**PP_4163, DUF4892 domain-containing protein in Pseudomonas putida [Q88FD5]**

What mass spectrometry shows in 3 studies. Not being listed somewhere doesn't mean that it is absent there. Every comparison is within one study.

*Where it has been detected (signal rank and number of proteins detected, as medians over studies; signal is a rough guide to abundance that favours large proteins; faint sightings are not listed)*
- cultured cells	no. 1600 of 2600 (3 studies, 1200 to 1600)

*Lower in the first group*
- 0.5 uM PQQ vs DMSO, start-phase culture, in Pseudomonas putida KT2440 cells: 1.6× (n=4)
- 50 uM PQQ vs DMSO, start-phase culture, in Pseudomonas putida KT2440 cells: 2.5× (n=4)